## pus7 – Multisubstrate pseudouridine synthase 7 in Schizosaccharomyces pombe

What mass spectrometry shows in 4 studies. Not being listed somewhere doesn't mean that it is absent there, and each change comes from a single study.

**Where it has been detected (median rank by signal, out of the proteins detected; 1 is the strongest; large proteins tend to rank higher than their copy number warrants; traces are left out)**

cultured cells	no. 1400 of 2400 (3 studies, 1400 to 1500)

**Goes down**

thiamine (6 h, slp1 repression) vs 0 h [fission yeast p41-nmt1:slp1 cells grown in EMM]: 1.6× (n=4)
phosphate starvation for 12 h vs phosphate-replete medium [culture medium of Schizosaccharomyces pombe cells grown in defined synthetic medium for 12 h]: 1.7× (n=3)